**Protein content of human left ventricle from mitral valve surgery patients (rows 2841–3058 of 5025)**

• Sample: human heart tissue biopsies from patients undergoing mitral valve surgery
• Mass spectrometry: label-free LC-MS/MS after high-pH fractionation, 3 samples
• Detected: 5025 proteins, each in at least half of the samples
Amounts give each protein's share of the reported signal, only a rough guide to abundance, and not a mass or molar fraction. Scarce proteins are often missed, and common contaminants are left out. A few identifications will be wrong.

| rank | gene | accession | abundance (ppm) | detected in |
| --- | --- | --- | --- | --- |
| 2841 | ACBD3 | Q9H3P7 | 10 | 3/3 |
| 2842 | SETD3 | Q86TU7 | 10 | 3/3 |
| 2843 | MOGS | ENSP00000233616 | 10 | 3/3 |
| 2844 | SYAP1 | Q96A49 | 10 | 3/3 |
| 2845 | RAB9B | Q9NP90 | 10 | 3/3 |
| 2846 | CDKN2C | P42773 | 10 | 3/3 |
| 2847 | BIN1 | O00499 | 10 | 3/3 |
| 2848 | CSRP2 | Q16527 | 10 | 3/3 |
| 2849 | VPS16 | Q9H269 | 10 | 3/3 |
| 2850 | MNDA | P41218 | 10 | 3/3 |
| 2851 | SUGP2 | Q8IX01 | 10 | 3/3 |
| 2852 | DYNLT3 | P51808 | 10 | 3/3 |
| 2853 | COMMD8 | Q9NX08 | 9.9 | 3/3 |
| 2854 | ESAM | Q96AP7 | 9.9 | 3/3 |
| 2855 | AKAP11 | Q9UKA4 | 9.9 | 3/3 |
| 2856 | TAMM41 | Q96BW9 | 9.9 | 3/3 |
| 2857 | AC017083.4 | ENSP00000477980 | 9.9 | 3/3 |
| 2858 | TAP1 | Q03518 | 9.9 | 3/3 |
| 2859 | SMU1 | Q2TAY7 | 9.8 | 3/3 |
| 2860 | USP24 | Q9UPU5 | 9.8 | 3/3 |
| 2861 | EMC8 | O43402 | 9.8 | 3/3 |
| 2862 | COX19 | Q49B96 | 9.8 | 3/3 |
| 2863 | TUBG1/TUBG2 | P23258 | 9.8 | 3/3 |
| 2864 | PRKACB | P22694 | 9.8 | 3/3 |
| 2865 | EPN2 | O95208 | 9.8 | 3/3 |
| 2866 | RPS15 | P62841 | 9.8 | 3/3 |
| 2867 | PPP6R3 | Q5H9R7 | 9.8 | 3/3 |
| 2868 | ATG7 | O95352 | 9.8 | 3/3 |
| 2869 | MRPL51 | Q4U2R6 | 9.7 | 3/3 |
| 2870 | ATAD3B | ENSP00000311766 | 9.7 | 3/3 |
| 2871 | NME1 | P15531 | 9.7 | 3/3 |
| 2872 | SMAD2 | Q15796 | 9.7 | 3/3 |
| 2873 | PRPH | P41219 | 9.7 | 3/3 |
| 2874 | CD109 | Q6YHK3 | 9.7 | 3/3 |
| 2875 | PHKG1 | Q16816 | 9.7 | 3/3 |
| 2876 | MTHFS | P49914 | 9.6 | 3/3 |
| 2877 | THYN1 | Q9P016 | 9.6 | 3/3 |
| 2878 | ISCA1 | Q9BUE6 | 9.6 | 3/3 |
| 2879 | NUP93 | Q8N1F7 | 9.6 | 3/3 |
| 2880 | RNF123 | Q5XPI4 | 9.6 | 3/3 |
| 2881 | DEK | ENSP00000380414 | 9.6 | 3/3 |
| 2882 | HDDC3 | Q8N4P3 | 9.6 | 3/3 |
| 2883 | DHRS1 | Q96LJ7 | 9.6 | 3/3 |
| 2884 | MRPL55 | Q7Z7F7 | 9.5 | 3/3 |
| 2885 | DKK3 | Q9UBP4 | 9.5 | 3/3 |
| 2886 | ARFGAP2 | Q8N6H7 | 9.5 | 3/3 |
| 2887 | RUFY1 | Q96T51 | 9.5 | 3/3 |
| 2888 | AKT1 | P31749 | 9.5 | 3/3 |
| 2889 | MAN2B1 | O00754 | 9.4 | 3/3 |
| 2890 | CARM1 | Q86X55 | 9.4 | 3/3 |
| 2891 | PIH1D1 | Q9NWS0 | 9.4 | 2/3 |
| 2892 | MAGI1 | Q96QZ7 | 9.4 | 3/3 |
| 2893 | PCNP | Q8WW12 | 9.4 | 3/3 |
| 2894 | STARD9 | Q9P2P6 | 9.4 | 3/3 |
| 2895 | RAE1 | P78406 | 9.4 | 3/3 |
| 2896 | ATXN2L | Q8WWM7 | 9.4 | 3/3 |
| 2897 | SPAG7 | O75391 | 9.4 | 3/3 |
| 2898 | DDX46 | ENSP00000416534 | 9.4 | 3/3 |
| 2899 | FARP1 | ENSP00000471242 | 9.4 | 3/3 |
| 2900 | SMYD5 | Q6GMV2 | 9.3 | 3/3 |
| 2901 | PRCP | P42785 | 9.3 | 3/3 |
| 2902 | MATN2 | O00339 | 9.3 | 3/3 |
| 2903 | RWDD1 | Q9H446 | 9.3 | 3/3 |
| 2904 | MUL1 | Q969V5 | 9.3 | 3/3 |
| 2905 | GTPBP1 | O00178 | 9.3 | 3/3 |
| 2906 | HABP2 | Q14520 | 9.2 | 3/3 |
| 2907 | PCDH1 | Q08174 | 9.2 | 3/3 |
| 2908 | PRRC2A | P48634 | 9.2 | 3/3 |
| 2909 | BUB3 | O43684 | 9.2 | 3/3 |
| 2910 | DDRGK1 | Q96HY6 | 9.2 | 3/3 |
| 2911 | EIF2AK2 | P19525 | 9.2 | 3/3 |
| 2912 | ICAM1 | P05362 | 9.1 | 3/3 |
| 2913 | GDE1 | Q9NZC3 | 9.1 | 3/3 |
| 2914 | COMMD4 | Q9H0A8 | 9.1 | 3/3 |
| 2915 | DSC2 | Q02487 | 9.1 | 3/3 |
| 2916 | RAB4A | P20338 | 9.1 | 3/3 |
| 2917 | ABRACL | Q9P1F3 | 9.1 | 3/3 |
| 2918 | GNA13 | Q14344 | 9.1 | 3/3 |
| 2919 | DIAPH1 | ENSP00000381565 | 9.1 | 3/3 |
| 2920 | STAT6 | P42226 | 9.1 | 3/3 |
| 2921 | VPS4B | O75351 | 9.1 | 3/3 |
| 2922 | AGO3 | Q9H9G7 | 9.1 | 3/3 |
| 2923 | PABPN1 | Q86U42 | 9.1 | 3/3 |
| 2924 | HTT | P42858 | 9.1 | 3/3 |
| 2925 | ACE | P12821 | 9.1 | 3/3 |
| 2926 | GPAT3 | Q53EU6 | 9.1 | 3/3 |
| 2927 | SSR4 | P51571 | 9.1 | 3/3 |
| 2928 | AP3M1 | Q9Y2T2 | 9.1 | 3/3 |
| 2929 | CRYZL1 | O95825 | 9 | 3/3 |
| 2930 | EMC7 | Q9NPA0 | 9 | 3/3 |
| 2931 | DIS3L2 | Q8IYB7 | 9 | 3/3 |
| 2932 | WASHC4 | ENSP00000484713 | 9 | 3/3 |
| 2933 | WASL | O00401 | 9 | 3/3 |
| 2934 | SENP8 | Q96LD8 | 9 | 3/3 |
| 2935 | MRPL32 | Q9BYC8 | 9 | 3/3 |
| 2936 | TRIP11 | Q15643 | 9 | 3/3 |
| 2937 | APLP2 | Q06481 | 8.9 | 3/3 |
| 2938 | GIMAP5 | ENSP00000477920 | 8.9 | 3/3 |
| 2939 | CNPY3 | Q9BT09 | 8.9 | 3/3 |
| 2940 | ARPIN | Q7Z6K5 | 8.9 | 3/3 |
| 2941 | TMX2 | Q9Y320 | 8.9 | 3/3 |
| 2942 | CYBRD1 | Q53TN4 | 8.9 | 3/3 |
| 2943 | GOLPH3 | Q9H4A6 | 8.9 | 3/3 |
| 2944 | EIF2B1 | Q14232 | 8.9 | 3/3 |
| 2945 | GHITM | Q9H3K2 | 8.9 | 3/3 |
| 2946 | TBC1D15 | Q8TC07 | 8.8 | 3/3 |
| 2947 | HIP1 | O00291 | 8.8 | 3/3 |
| 2948 | LSM7 | Q9UK45 | 8.8 | 3/3 |
| 2949 | AGFG1 | P52594 | 8.8 | 3/3 |
| 2950 | TEX2 | Q8IWB9 | 8.8 | 3/3 |
| 2951 | PPIE | Q9UNP9 | 8.8 | 3/3 |
| 2952 | LAMP2 | P13473 | 8.8 | 3/3 |
| 2953 | UBXN4 | Q92575 | 8.8 | 3/3 |
| 2954 | PKIG | Q9Y2B9 | 8.8 | 3/3 |
| 2955 | C4B | P0C0L5 | 8.8 | 3/3 |
| 2956 | SLC12A7 | Q9Y666 | 8.8 | 3/3 |
| 2957 | PRRC1 | Q96M27 | 8.8 | 3/3 |
| 2958 | PSME4 | Q14997 | 8.8 | 3/3 |
| 2959 | C16orf62 | ENSP00000251143 | 8.8 | 3/3 |
| 2960 | FSIP2 | ENSP00000344403 | 8.8 | 3/3 |
| 2961 | RCC1L | Q96I51 | 8.7 | 3/3 |
| 2962 | ANKFY1 | Q9P2R3 | 8.7 | 3/3 |
| 2963 | CD163 | Q86VB7 | 8.7 | 3/3 |
| 2964 | RIMOC1 | A6NDU8 | 8.7 | 3/3 |
| 2965 | KIFBP | Q96EK5 | 8.7 | 3/3 |
| 2966 | NDUFAF8 | A1L188 | 8.7 | 3/3 |
| 2967 | PAPSS2 | O95340 | 8.6 | 3/3 |
| 2968 | PCOLCE | Q15113 | 8.6 | 3/3 |
| 2969 | RGN | Q15493 | 8.6 | 3/3 |
| 2970 | GPSM1 | ENSP00000392828 | 8.6 | 3/3 |
| 2971 | SCOC | ENSP00000477352 | 8.6 | 3/3 |
| 2972 | PSIP1 | O75475 | 8.6 | 3/3 |
| 2973 | Mgu | P10746 | 8.6 | 3/3 |
| 2974 | TUBB2A | Q13885 | 8.6 | 3/3 |
| 2975 | PPP1R14A | Q96A00 | 8.6 | 3/3 |
| 2976 | VSNL1 | P62760 | 8.6 | 3/3 |
| 2977 | NTPCR | Q9BSD7 | 8.6 | 3/3 |
| 2978 | VPS26B | Q4G0F5 | 8.6 | 3/3 |
| 2979 | PPP1CA | P62136 | 8.6 | 3/3 |
| 2980 | NUP214 | P35658 | 8.6 | 3/3 |
| 2981 | KTI12 | Q96EK9 | 8.6 | 3/3 |
| 2982 | SEPHS1 | P49903 | 8.5 | 3/3 |
| 2983 | ALDH1A3 | P47895 | 8.5 | 2/3 |
| 2984 | SF3A2 | Q15428 | 8.5 | 3/3 |
| 2985 | SLC20A2 | Q08357 | 8.5 | 3/3 |
| 2986 | WIPI1 | Q5MNZ9 | 8.5 | 3/3 |
| 2987 | STAMBP | O95630 | 8.5 | 3/3 |
| 2988 | LRRC17 | Q8N6Y2 | 8.5 | 2/3 |
| 2989 | CSNK2A2 | P19784 | 8.5 | 3/3 |
| 2990 | ADAM10 | O14672 | 8.5 | 3/3 |
| 2991 | PICK1 | Q9NRD5 | 8.5 | 3/3 |
| 2992 | METTL26 | Q96S19 | 8.5 | 3/3 |
| 2993 | U2AF1 | Q01081 | 8.5 | 3/3 |
| 2994 | FAF1 | Q9UNN5 | 8.5 | 3/3 |
| 2995 | GRIPAP1 | Q4V328 | 8.5 | 3/3 |
| 2996 | ATP6V0A1 | Q93050 | 8.4 | 3/3 |
| 2997 | RINT1 | Q6NUQ1 | 8.4 | 2/3 |
| 2998 | SP100 | P23497 | 8.4 | 3/3 |
| 2999 | FBL | P22087 | 8.4 | 3/3 |
| 3000 | EPB42 | ENSP00000300215 | 8.4 | 3/3 |
| 3001 | CLCC1 | Q96S66 | 8.4 | 3/3 |
| 3002 | DCUN1D2 | Q6PH85 | 8.4 | 3/3 |
| 3003 | PHKA2 | P46019 | 8.4 | 3/3 |
| 3004 | COMMD2 | Q86X83 | 8.4 | 3/3 |
| 3005 | YES1 | P07947 | 8.4 | 3/3 |
| 3006 | TBC1D1 | Q86TI0 | 8.4 | 3/3 |
| 3007 | FNBP1L | Q5T0N5 | 8.4 | 3/3 |
| 3008 | TCEAL3/TCEAL5/TCEAL6 | Q969E4 | 8.4 | 3/3 |
| 3009 | BCCIP | Q9P287 | 8.4 | 3/3 |
| 3010 | COLGALT1 | Q8NBJ5 | 8.3 | 3/3 |
| 3011 | LSM6 | P62312 | 8.3 | 3/3 |
| 3012 | AC233755.1 | ENSP00000478289 | 8.3 | 3/3 |
| 3013 | MINDY1 | Q8N5J2 | 8.2 | 3/3 |
| 3014 | MTRF1 | O75570 | 8.2 | 3/3 |
| 3015 | RAB11FIP5 | Q9BXF6 | 8.2 | 3/3 |
| 3016 | AIDA | Q96BJ3 | 8.2 | 3/3 |
| 3017 | LBP | P18428 | 8.2 | 3/3 |
| 3018 | NT5C2 | P49902 | 8.1 | 3/3 |
| 3019 | PPP2R2D | Q66LE6 | 8.1 | 3/3 |
| 3020 | AGPAT3 | Q9NRZ7 | 8.1 | 3/3 |
| 3021 | NUDCD3 | Q8IVD9 | 8.1 | 3/3 |
| 3022 | TMEM126B | Q8IUX1 | 8.1 | 3/3 |
| 3023 | CELF1 | Q92879 | 8.1 | 3/3 |
| 3024 | PPIH | O43447 | 8.1 | 3/3 |
| 3025 | CLPP | Q16740 | 8.1 | 3/3 |
| 3026 | GNS | P15586 | 8.1 | 3/3 |
| 3027 | UBE4A | Q14139 | 8.1 | 3/3 |
| 3028 | OSTF1 | Q92882 | 8.1 | 3/3 |
| 3029 | BICD2 | Q8TD16 | 8.1 | 3/3 |
| 3030 | NAA50 | Q9GZZ1 | 8.1 | 3/3 |
| 3031 | DPT | Q07507 | 8 | 3/3 |
| 3032 | PIP4K2C | Q8TBX8 | 8 | 3/3 |
| 3033 | QSOX1 | O00391 | 8 | 3/3 |
| 3034 | EXOC3 | O60645 | 8 | 3/3 |
| 3035 | OXR1 | Q8N573 | 8 | 3/3 |
| 3036 | IFIT1 | P09914 | 8 | 3/3 |
| 3037 | TMF1 | P82094 | 8 | 3/3 |
| 3038 | CNRIP1 | Q96F85 | 8 | 3/3 |
| 3039 | INF2 | Q27J81 | 8 | 3/3 |
| 3040 | PPP3CA | Q08209 | 8 | 3/3 |
| 3041 | TRMT61B | Q9BVS5 | 8 | 3/3 |
| 3042 | CHD4 | ENSP00000349508 | 7.9 | 3/3 |
| 3043 | TRAPPC8 | Q9Y2L5 | 7.9 | 3/3 |
| 3044 | RSL1D1 | O76021 | 7.9 | 3/3 |
| 3045 | MKRN2 | Q9H000 | 7.9 | 3/3 |
| 3046 | TAPBP | O15533 | 7.9 | 2/3 |
| 3047 | LSM14A | Q8ND56 | 7.9 | 3/3 |
| 3048 | PLEKHF1 | Q96S99 | 7.9 | 3/3 |
| 3049 | PYROXD2 | Q8N2H3 | 7.9 | 3/3 |
| 3050 | PRTN3 | P24158 | 7.9 | 3/3 |
| 3051 | PIR | O00625 | 7.9 | 3/3 |
| 3052 | TOP2B | Q02880 | 7.8 | 3/3 |
| 3053 | KLHL31 | Q9H511 | 7.8 | 3/3 |
| 3054 | WASHC1 | A8K0Z3 | 7.8 | 3/3 |
| 3055 | ABCF2 | ENSP00000222388 | 7.8 | 3/3 |
| 3056 | ABCD3 | P28288 | 7.8 | 3/3 |
| 3057 | TMTC3 | Q6ZXV5 | 7.8 | 3/3 |
| 3058 | RBM20 | Q5T481 | 7.8 | 3/3 |